Title: CELE_Y48A6B.7 – CMP/dCMP-type deaminase domain-containing protein in Caenorhabditis elegans

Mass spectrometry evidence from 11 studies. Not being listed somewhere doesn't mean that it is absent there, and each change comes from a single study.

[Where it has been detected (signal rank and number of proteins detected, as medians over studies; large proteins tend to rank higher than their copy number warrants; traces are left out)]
- gonad	rank 1600 of 2500 (1 study)
- whole body	rank 2500 of 5100 (3 studies, 2000 to 2600)
- whole organism	rank 2400 of 4500 (3 studies, 1800 to 3300)
- whole animal	rank 2900 of 5200 (2 studies, 1800 to 4000)
- young adult	rank 3200 of 5200 (2 studies, 3100 to 3300)

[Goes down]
- whole adult C. elegans worms; day 15 vs day 1 of adulthood, wild type: 2.4× (n=4)